== RAB1A – Ras-related protein Rab-1A in Canis lupus [P62822] ==

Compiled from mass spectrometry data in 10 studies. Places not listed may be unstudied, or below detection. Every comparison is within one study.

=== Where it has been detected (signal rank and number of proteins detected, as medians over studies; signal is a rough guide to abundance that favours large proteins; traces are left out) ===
  endothelial colony-forming cells [rank 250 of 7200 (1 study)]
  SI-6 cells (Canis lupus familiaris with Influenza A virus) [rank 230 of 1300 (1 study)]
  MDCK cells (Canis lupus familiaris with Influenza A virus) [rank 300 of 1300 (1 study)]
  MDCK cells [rank 310 of 690 (2 studies, 290 to 320)]
  mammary tumor [rank 550 of 2000 (1 study)]
  cerebrospinal fluid [rank 620 of 1000 (1 study)]

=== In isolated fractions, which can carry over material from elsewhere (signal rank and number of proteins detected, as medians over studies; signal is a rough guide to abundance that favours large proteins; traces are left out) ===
  dog uterine stromal cells, extracellular vesicles [rank 69 of 2200 (1 study)]
  duodenum, mucus [rank 97 of 3300 (1 study)]
  jejunum, mucus [rank 120 of 3500 (1 study)]
  ileum, mucus [rank 130 of 3100 (1 study)]
  distal colon, mucus [rank 160 of 3600 (1 study)]
  proximal colon, mucus [rank 160 of 3200 (1 study)]
  cecum, mucus [rank 240 of 2700 (1 study)]
  cerebrospinal fluid, extracellular vesicles [rank 180 of 1300 (1 study)]

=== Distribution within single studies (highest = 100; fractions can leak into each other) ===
  fractions of cerebrospinal fluid: extracellular vesicles 100, SEC fraction 4 17, whole 1, SEC fraction 5 1, down to depleted of abundant proteins 1

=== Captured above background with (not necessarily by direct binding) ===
  claudin 15 pull-down vs GFP alone — anti-GFP pull-downs from MDCK-C7 cells expressing tagged human claudins or GFP — 2.4-fold (n=4)
  Pals1-APEX2-EGFP with H2O2 (0 min) vs no-peroxide control — streptavidin pull-downs of APEX2 proximity-labelled proteins from MDCK-II cells — 5.5-fold (n=3)

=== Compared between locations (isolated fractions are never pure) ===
  SEC fraction 3 (EV-enriched) vs intact CSF — pooled cerebrospinal fluid from dogs — 43-fold higher (n=3)
  SEC fraction 3 vs SEC fraction 4 — pooled cerebrospinal fluid from dogs — 3.7-fold higher (n=3)
  SEC fraction 3 vs SEC fraction 5 — pooled cerebrospinal fluid from dogs — 39-fold higher (n=3)